**ACTR1A (Alpha-centractin), Homo sapiens (entries 1 to 291 of 1165)**

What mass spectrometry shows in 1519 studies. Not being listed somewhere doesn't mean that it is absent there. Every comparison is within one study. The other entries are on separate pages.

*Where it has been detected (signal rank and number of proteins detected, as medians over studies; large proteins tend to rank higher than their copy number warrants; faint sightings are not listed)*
patient-derived glioblastoma cells; no. 58 of 4100 (1 study)
iPSC-derived endothelial cells; no. 220 of 6700 (1 study)
COR-L24 cells; no. 300 of 8500 (1 study)
iPSC-derived dopaminergic neurons; no. 330 of 8800 (1 study)
lymph node; no. 160 of 2000 (1 study)
Tig120 fibroblasts; no. 210 of 3500 (1 study)
pluripotent stem cell-derived neurons; no. 230 of 4100 (1 study)
brain organoids (Homo sapiens with Oropouche virus); no. 270 of 5200 (1 study)
lentoid bodies; no. 350 of 8700 (1 study)
dental pulp stem cells; no. 250 of 4400 (1 study)
lung microvascular endothelial cells; no. 260 of 4600 (1 study)
bronchial epithelial cells (Homo sapiens with Severe acute respiratory syndrome-related coronavirus); no. 290 of 5400 (1 study)
kidney tubular epithelial cells; no. 380 of 9200 (1 study)
premotor cortex; no. 240 of 3700 (1 study)
cortical neurons; no. 190 of 2200 (1 study)
iPSC-derived neurons; no. 340 of 6800 (6 studies, 210 to 1500)
bronchial epithelial cells (Homo sapiens with Severe acute respiratory syndrome coronavirus 2); no. 310 of 5400 (1 study)
midbrain organoids; no. 290 of 4400 (2 studies, 170 to 410)
myospheres; no. 220 of 2500 (1 study)
amygdala; no. 200 of 1700 (1 study)
TT cells; no. 440 of 8100 (1 study)
internal thoracic artery endothelial cells; no. 270 of 3000 (1 study)
differentiated neural progenitor cells; no. 380 of 5900 (1 study)
TIG-3 cells; no. 410 of 6700 (1 study)
SCaBER cells; no. 360 of 5400 (1 study)
OVCAR-8 cells; no. 390 of 6000 (3 studies, 350 to 900)
cardiac fibroblasts; no. 280 of 3200 (2 studies)
skeletal muscle myotubes; no. 300 of 3400 (2 studies, 210 to 390)
synovial fibroblasts; no. 390 of 6000 (1 study)
valve interstitial cells; no. 440 of 7600 (1 study)
blood; no. 310 of 3400 (1 study)
LX-2 cells; no. 460 of 7300 (2 studies, 440 to 470)
hippocampus; no. 350 of 4100 (4 studies, 200 to 720)
liver sinusoidal endothelial cells; no. 450 of 6800 (1 study)
HFF-1 cells (Homo sapiens with Monkeypox virus); no. 300 of 3000 (1 study)
frontal lobe; no. 300 of 3000 (1 study)
skin organoid epidermis; no. 470 of 7100 (1 study)
neural progenitor cells; no. 390 of 4700 (4 studies, 290 to 710)
brain; no. 390 of 4700 (5 studies, 240 to 1200)
iPSC-derived cortical neurons; no. 420 of 5500 (2 studies, 270 to 570)
hTERT-BJ-5ta fibroblasts; no. 280 of 2300 (1 study)
paraganglioma; no. 340 of 3500 (1 study)
brainstem; no. 360 of 4000 (1 study)
CD8+ T cell clones; no. 310 of 2800 (1 study)
epidermal keratinocytes; no. 320 of 2900 (3 studies, 230 to 690)
mature monocyte-derived dendritic cells; no. 360 of 3800 (1 study)
platelets; no. 330 of 3100 (7 studies, 200 to 670)
hTERT RPE-1 cells; no. 500 of 7100 (3 studies, 400 to 2000)
neural stem cells; no. 540 of 8400 (2 studies, 480 to 610)
CD4+ CAR-T cells; no. 430 of 5100 (1 study)
LGG275 astrocytoma cells; no. 440 of 5300 (1 study)
HFF-1 cells; no. 420 of 4700 (4 studies, 340 to 780)
dermal lymphatic endothelial cells; no. 420 of 4600 (1 study)
monocyte-derived mature dendritic cells (Homo sapiens with Human alphaherpesvirus 1); no. 380 of 3900 (1 study)
epithelial cells; no. 330 of 2900 (1 study)
bone marrow stromal stem cells; no. 380 of 3700 (1 study)
GAMG cells; no. 520 of 7000 (2 studies, 430 to 610)
Purkinje cells; no. 360 of 3400 (1 study)
MRC-5 cells; no. 430 of 4700 (2 studies, 310 to 550)
induced neurons; no. 480 of 5900 (5 studies, 360 to 880)
thoracic aorta; no. 520 of 6800 (1 study)
pancreatic β-like cell spheroids; no. 310 of 2400 (1 study)
frontal cortex; no. 380 of 3500 (6 studies, 370 to 980)
A549-ACE2 cells (Homo sapiens with Severe acute respiratory syndrome-related coronavirus); no. 490 of 5700 (1 study)
mature monocyte-derived dendritic cells (Homo sapiens with human herpesvirus 1); no. 400 of 3800 (1 study)
HGEK-16 gingival keratinocytes; no. 360 of 3100 (1 study)
neuroblastoma cells; no. 340 of 2700 (2 studies, 80 to 600)
cerebral organoids; no. 480 of 5400 (9 studies, middle half 420 to 620)
mitral valve; no. 360 of 3000 (1 study)
mesenchymal stem cells; no. 460 of 4800 (4 studies, 400 to 2700)
occipital cortex; no. 410 of 3800 (1 study)
1321N1 cells; no. 690 of 11000 (1 study)
lens; no. 200 of 880 (2 studies, 160 to 240)
endometrial stromal cells; no. 240 of 1300 (1 study)
skin fibroblasts; no. 420 of 4100 (9 studies, middle half 360 to 580)
UPMM2 cells; no. 360 of 3000 (1 study)
KGN cells; no. 430 of 4100 (3 studies, 340 to 600)
iPSC-derived skeletal muscle cells; no. 230 of 1200 (1 study)
medulla oblongata; no. 360 of 2900 (1 study)
dorsolateral prefrontal cortex; no. 360 of 2800 (1 study)
monocyte-derived mature dendritic cells (Homo sapiens with Human alphaherpesvirus 2); no. 420 of 3900 (1 study)
teratoma; no. 390 of 3400 (1 study)
KARPAS-45 cells; no. 390 of 3400 (1 study)
substantia nigra; no. 380 of 3200 (4 studies, 310 to 650)
entorhinal cortex; no. 480 of 4800 (1 study)
cardiac endothelial cells; no. 640 of 8400 (1 study)
hCMEC/D3 cells; no. 520 of 5500 (2 studies)
MRC-5 cells (Homo sapiens with Simian adenovirus Y25 with Severe acute respiratory syndrome coronavirus 2); no. 540 of 5900 (1 study)
HEL cells; no. 520 of 5500 (1 study)
HGEK-16 gingival keratinocytes (Homo sapiens with Aggregatibacter aphrophilus); no. 410 of 3300 (1 study)
interventricular septum; no. 520 of 5400 (1 study)
myoblasts (Homo sapiens with Zika virus); no. 400 of 3300 (1 study)
umbilical vein endothelial cells; no. 450 of 4100 (6 studies, 250 to 880)
parietal cortex; no. 430 of 3700 (1 study)
cortical organoids; no. 490 of 4800 (5 studies, 200 to 1100)
brain microvascular endothelial cells; no. 490 of 4900 (5 studies, 370 to 1000)
BT40 cells; no. 480 of 4600 (1 study)
monocyte-derived mature dendritic cells; no. 440 of 3900 (1 study)
BJ-5ta cells; no. 570 of 6400 (1 study)
RCC4 cells; no. 570 of 6300 (1 study)
Huh-7 Lunet cells; no. 370 of 2700 (1 study)
skeletal muscle organoids; no. 220 of 920 (1 study)
HGEK-16 gingival keratinocytes (Homo sapiens with Aggregatibacter actinomycetemcomitans); no. 410 of 3300 (1 study)
luminal progenitor cells; no. 550 of 5800 (1 study)
iPSC-derived myoblasts; no. 550 of 5700 (1 study)
iPSC-derived astrocytes (Homo sapiens with JC polyomavirus); no. 630 of 7600 (1 study)
middle temporal gyrus; no. 410 of 3200 (1 study)
gingival fibroblasts (Homo sapiens with Human alphaherpesvirus 1); no. 520 of 5200 (1 study)
meibomian gland carcinoma cells; no. 440 of 3800 (1 study)
microglia; no. 620 of 7200 (1 study)
low-grade serous ovarian carcinoma cell lines; no. 540 of 5500 (1 study)
urinary bladder; no. 500 of 4600 (1 study)
keratinocytes; no. 470 of 4100 (6 studies, 260 to 740)
H1975 cells; no. 400 of 3000 (1 study)
WI-38 cells; no. 370 of 2500 (1 study)
PEER cells; no. 430 of 3400 (1 study)
SK-N-BE(2) cells; no. 600 of 6600 (2 studies, 540 to 650)
sensorimotor cortex; no. 420 of 3200 (1 study)
temporal lobe; no. 460 of 3800 (1 study)
white matter; no. 330 of 2000 (6 studies, 250 to 610)
skin-derived mast cells; no. 470 of 4100 (1 study)
SH-SY5Y cells; no. 630 of 7100 (16 studies, middle half 520 to 850)
intervertebral disc; no. 280 of 1400 (1 study)
HMy2.C1R cells; no. 660 of 7700 (1 study)
SUIT-2.028 cells; no. 310 of 1700 (1 study)
T-REx-293 cells; no. 630 of 7100 (2 studies, 590 to 680)
EGI-1 cells; no. 570 of 5800 (1 study)
IMR-32 cells; no. 420 of 3200 (1 study)
coronary artery smooth muscle cells; no. 450 of 3600 (2 studies, 410 to 500)
HMC3 cells; no. 680 of 8100 (2 studies, 270 to 1100)
pancreatic neuroendocrine neoplasm; no. 640 of 7000 (1 study)
HFF-1 cells (Homo sapiens with Human betaherpesvirus 5); no. 540 of 5100 (1 study)
myoblasts; no. 400 of 2700 (2 studies, 370 to 420)
organotypic epidermis; no. 640 of 6700 (1 study)
adrenal medulla; no. 380 of 2400 (1 study)
cerebral cortex; no. 530 of 4600 (6 studies, 93 to 1600)
hepatic stellate cells; no. 630 of 6400 (1 study)
trophectoderm stem cells; no. 430 of 3000 (1 study)
liver metastasis; no. 660 of 7000 (1 study)
bone marrow stromal cells; no. 420 of 2800 (2 studies)
sperm; no. 460 of 3300 (8 studies, middle half 350 to 630)
A549-ACE2 cells; no. 600 of 5700 (3 studies, 440 to 1800)
SW1463 cells; no. 740 of 8600 (1 study)
LOUCY cells; no. 480 of 3600 (1 study)
endothelial colony forming cells; no. 730 of 8300 (1 study)
HGEK-16 gingival keratinocytes (Homo sapiens with Aggregatibacter aphrophilus with Aggregatibacter actinomycetemcomitans); no. 460 of 3300 (1 study)
UPMM3 cells; no. 460 of 3200 (1 study)
LUHMES cells; no. 560 of 4700 (2 studies, 390 to 730)
A549-ACE2 cells (Homo sapiens with Severe acute respiratory syndrome coronavirus 2); no. 610 of 5700 (3 studies, 490 to 1700)
N/TERT keratinocytes; no. 560 of 4700 (1 study)
mature monocyte-derived dendritic cells (Homo sapiens with human herpesvirus 2); no. 500 of 3800 (1 study)
CD34+ hematopoietic stem/progenitor cells; no. 680 of 7000 (1 study)
endothelial cells; no. 420 of 2700 (2 studies, 280 to 560)
U2OS cells; no. 570 of 4800 (20 studies, middle half 420 to 1200)
Flp-In 293 cells; no. 720 of 7700 (1 study)
foreskin fibroblasts; no. 460 of 3000 (3 studies, 280 to 1100)
dermal fibroblasts; no. 610 of 5300 (10 studies, middle half 550 to 720)
Panc-1 cells; no. 620 of 5600 (8 studies, middle half 570 to 760)
JeKo-1 cells; no. 620 of 5500 (1 study)
HUVEC; no. 650 of 6000 (7 studies, 160 to 1100)
liver endothelial cells; no. 770 of 8400 (1 study)
RPTEC/TERT1 cells; no. 480 of 3300 (2 studies, 380 to 590)
glioma stem cells; no. 700 of 7000 (3 studies, 380 to 1300)
brain endothelial cells; no. 770 of 8500 (1 study)
A673 cells; no. 650 of 5900 (2 studies, 510 to 780)
right ventricle myocardium; no. 430 of 2600 (1 study)
lung endothelial cells; no. 780 of 8500 (1 study)
OVCAR-3 cells; no. 720 of 7300 (3 studies, 630 to 1500)
LNCaP AI cells; no. 690 of 6700 (1 study)
Ishikawa cells; no. 620 of 5400 (2 studies, 600 to 630)
bronchial epithelial cells; no. 510 of 3700 (3 studies, 330 to 1200)
stratum corneum; no. 500 of 3500 (1 study)
bone marrow mesenchymal progenitor cells; no. 500 of 3500 (1 study)
carotid artery; no. 390 of 2200 (1 study)
RD cells; no. 750 of 7700 (2 studies, 730 to 760)
KM12SM cells; no. 690 of 6700 (1 study)
HFE145 cells; no. 420 of 2400 (1 study)
kidney organoids; no. 530 of 3800 (2 studies, 410 to 650)
cancer-associated fibroblasts; no. 700 of 6700 (2 studies, 380 to 1000)
colon cancer cells; no. 670 of 6100 (1 study)
LS1034 cells; no. 760 of 7900 (1 study)
cardiac organoids; no. 620 of 5200 (2 studies, 600 to 640)
SK-MEL-239 cells; no. 590 of 4700 (1 study)
GSC456 glioblastoma stem cells; no. 720 of 7000 (1 study)
HMEC-1 cells; no. 500 of 3300 (1 study)
aortic endothelial cells; no. 680 of 6100 (2 studies, 610 to 750)
adipose-derived stem cells; no. 480 of 3100 (1 study)
SK-N-SH cells (Homo sapiens with West Nile virus); no. 490 of 3200 (1 study)
articular chondrocytes; no. 740 of 7200 (1 study)
ALL-SIL cells; no. 500 of 3300 (1 study)
PSN1 cells; no. 820 of 8900 (1 study)
Ewing sarcoma cells; no. 750 of 7300 (1 study)
monocyte-derived macrophages; no. 540 of 3900 (10 studies, middle half 440 to 630)
glomeruli; no. 540 of 3800 (2 studies, 460 to 620)
colon goblet cells; no. 720 of 6800 (1 study)
RPE1 cells; no. 480 of 3000 (5 studies, 400 to 510)
SNU-475 cells; no. 280 of 1000 (1 study)
circulating osteoprogenitor cells; no. 470 of 2900 (1 study)
coronary artery endothelial cells; no. 550 of 3900 (4 studies, 260 to 980)
trophectoderm-like cells; no. 820 of 8600 (1 study)
brown adipocytes; no. 490 of 3100 (1 study)
Ewing sarcoma xenograft tumors (Homo sapiens with Mus musculus); no. 660 of 5600 (1 study)
diffuse intrinsic pontine glioma cells; no. 460 of 2600 (1 study)
placenta barrier model; no. 750 of 7000 (1 study)
glioblastoma; no. 640 of 5000 (6 studies, 290 to 2400)
podocytes; no. 480 of 2900 (1 study)
T47D cells; no. 590 of 4300 (8 studies, middle half 480 to 850)
memory T cells; no. 670 of 5500 (1 study)
olfactory bulb; no. 500 of 3000 (2 studies, 260 to 730)
tumor; no. 710 of 6200 (1 study)
A549 cells (Homo sapiens with Influenza A virus); no. 760 of 7100 (4 studies, 510 to 2300)
blood outgrowth endothelial cells; no. 830 of 8300 (1 study)
HEK293T cells; no. 660 of 5300 (46 studies, middle half 520 to 850)
U251 cells; no. 670 of 5400 (3 studies, 550 to 1400)
ERα-CALUX cells; no. 620 of 4700 (1 study)
bone marrow reticulocytes; no. 380 of 1700 (1 study)
H4 cells; no. 650 of 5100 (1 study)
HSB-2 cells; no. 530 of 3300 (1 study)
kidney endothelial cells; no. 850 of 8500 (1 study)
CD8+ CAR-T cells; no. 740 of 6400 (1 study)
SK-N-SH cells; no. 530 of 3300 (1 study)
C-28/I2 cells; no. 570 of 3800 (1 study)
fibroblasts; no. 700 of 5700 (6 studies, 380 to 2800)
WPMY-1 cells; no. 510 of 3100 (1 study)
femoral artery; no. 560 of 3600 (1 study)
ECRF24 cells; no. 530 of 3300 (1 study)
DU145 cells; no. 730 of 6200 (2 studies, 700 to 770)
MOLT-16 cells; no. 540 of 3400 (1 study)
KM12C cells; no. 770 of 6800 (1 study)
medulloblastoma; no. 820 of 7700 (2 studies, 550 to 1100)
BT-549 cells; no. 720 of 5900 (4 studies, 510 to 1300)
iPSC-derived microglia; no. 650 of 4800 (4 studies, 340 to 1200)
SK-N-SH cells (Homo sapiens with Japanese encephalitis virus); no. 530 of 3200 (1 study)
AML blasts; no. 710 of 5800 (2 studies, 590 to 830)
ovarian tumor; no. 800 of 7300 (3 studies, 750 to 1200)
brainstem organoids; no. 510 of 3000 (1 study)
OECM-1 cells; no. 770 of 6700 (1 study)
HEK293 cells; no. 690 of 5400 (51 studies, middle half 570 to 880)
SK-N-BE(2) cells (Homo sapiens with Human alphaherpesvirus 3); no. 710 of 5600 (1 study)
cerebellum; no. 580 of 3700 (5 studies, 220 to 2100)
MOLT-4 cells; no. 710 of 5600 (2 studies, 690 to 740)
A549 cells; no. 760 of 6200 (29 studies, middle half 650 to 870)
trigeminal ganglion; no. 460 of 2300 (1 study)
RD cells (Homo sapiens with Enterovirus A71); no. 490 of 2600 (1 study)
DKFZ-BT40 cells; no. 730 of 5600 (1 study)
iPSC-derived cardiomyocytes; no. 660 of 4600 (8 studies, middle half 530 to 710)
transplanted colon organoids; no. 670 of 4700 (1 study)
differentiated SH-SY5Y cells; no. 360 of 1300 (1 study)
osteoblasts; no. 820 of 7100 (1 study)
K029A cells; no. 800 of 6600 (1 study)
CCRF-CEM cells; no. 600 of 3600 (1 study)
testis; no. 750 of 5700 (1 study)
dental pulp; no. 290 of 870 (1 study)
AC16 cells; no. 800 of 6500 (2 studies, 510 to 1100)
glioblastoma tumor; no. 560 of 3100 (1 study)
MDA-MB-231 cells; no. 660 of 4300 (38 studies, middle half 540 to 890)
Ramos cells; no. 670 of 4500 (5 studies, 620 to 1500)
SNU-387 cells; no. 800 of 6300 (2 studies, 750 to 840)
infrarenal aorta; no. 480 of 2300 (1 study)
A549 cells (Homo sapiens with Severe acute respiratory syndrome coronavirus 2); no. 640 of 4100 (4 studies, 490 to 930)
neural stem cell spheroids; no. 520 of 2600 (1 study)
CA1 region of hippocampus; no. 740 of 5300 (1 study)
iPSC-derived midbrain dopaminergic neurons; no. 830 of 6800 (2 studies, 290 to 1400)
NBL-S cells; no. 630 of 3900 (1 study)
fibroblasts (Homo sapiens with Murine respirovirus); no. 870 of 7300 (1 study)
dermal microvascular endothelial cells; no. 830 of 6700 (2 studies, 790 to 880)
DKFZ-BT66 cells; no. 770 of 5700 (1 study)
head and neck squamous cell carcinoma tumor; no. 980 of 9200 (1 study)
intervertebral disc (Homo sapiens with Mycobacterium tuberculosis); no. 380 of 1400 (1 study)
adipocytes; no. 630 of 3700 (2 studies, 330 to 930)
HEK293T cells (Homo sapiens with Severe acute respiratory syndrome coronavirus 2); no. 740 of 5200 (1 study)
Hs 578T cells; no. 770 of 5600 (2 studies, 660 to 890)
MNT-1 cells; no. 780 of 5800 (2 studies, 360 to 1200)
muscle-tendon tissue; no. 560 of 3000 (1 study)
iPSC-derived astrocytes; no. 850 of 6800 (4 studies, 610 to 2400)
pancreatic cancer cell lines; no. 610 of 3500 (1 study)
pancreatic cancer cells; no. 820 of 6300 (3 studies, 350 to 2800)
A375 cells; no. 770 of 5500 (15 studies, middle half 700 to 940)
Jurkat cells; no. 780 of 5600 (19 studies, middle half 660 to 880)
right atrium; no. 750 of 5200 (2 studies, 720 to 780)
H1299 cells; no. 890 of 7300 (3 studies, 600 to 1100)
143B cells; no. 700 of 4500 (1 study)
SEM cells; no. 950 of 8100 (1 study)
left ventricle myocardium; no. 550 of 2700 (2 studies)
mobilized peripheral blood CD34+ cells; no. 960 of 8300 (1 study)
QBI-293 cells; no. 880 of 7000 (1 study)
cytotrophoblast progenitor cells; no. 570 of 2900 (1 study)
PANC-1 and stellate cell co-culture; no. 500 of 2200 (1 study)
OMM2.5 cells; no. 610 of 3400 (1 study)
RT-112 cells; no. 540 of 2600 (2 studies, 220 to 860)
pancreatic tumor; no. 760 of 5100 (4 studies, 630 to 1000)